**Interleukin-36 alpha (Il36a), Mus musculus [Q9JLA2]**

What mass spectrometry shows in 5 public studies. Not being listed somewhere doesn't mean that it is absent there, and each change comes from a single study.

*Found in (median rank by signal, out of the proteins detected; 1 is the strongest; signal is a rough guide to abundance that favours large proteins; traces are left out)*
- saliva — rank 470 of 2700 (1 study)
- paw skin — rank 4000 of 6900 (2 studies)

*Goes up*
- forepaws of mice | RDEB vs wild type, 10 weeks old | 8.5x (n=3)
- back skin of adult mice | imiquimod with vehicle gel vs vehicle gel only | 26x (n=6)